# Mesocricetus auratus Tmem33 Transmembrane protein 33 isoform X2

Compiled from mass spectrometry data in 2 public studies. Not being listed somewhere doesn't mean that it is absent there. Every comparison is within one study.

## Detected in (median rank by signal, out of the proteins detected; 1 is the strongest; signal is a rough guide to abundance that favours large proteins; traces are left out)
• inferior colliculus	no. 1700 of 5000 (1 study)
• BHK-21 cells	no. 3700 of 7000 (1 study)

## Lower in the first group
• 4 °C cold exposure vs 37 °C, in hamster BHK-21 fibroblast cells: 1.3x (n=4)